# I79_013714 (Ubiquitin-conjugating enzyme E2 N) in Cricetulus griseus

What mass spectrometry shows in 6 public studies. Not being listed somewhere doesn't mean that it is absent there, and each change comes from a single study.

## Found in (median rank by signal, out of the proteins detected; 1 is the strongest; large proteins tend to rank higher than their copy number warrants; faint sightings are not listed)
- CHO-K1 cells  rank 530 of 4400 (3 studies, 190 to 630)
- V79 cells  rank 620 of 2200 (1 study)
- CHO-K1GS cells  rank 1700 of 4700 (1 study)

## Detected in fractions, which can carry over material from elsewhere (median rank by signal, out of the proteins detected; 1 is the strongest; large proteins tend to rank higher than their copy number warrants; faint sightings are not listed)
- CHO cells, culture medium  rank 190 of 1400 (1 study)
- CHO cells, subcellular fractions pooled  rank 570 of 4600 (1 study)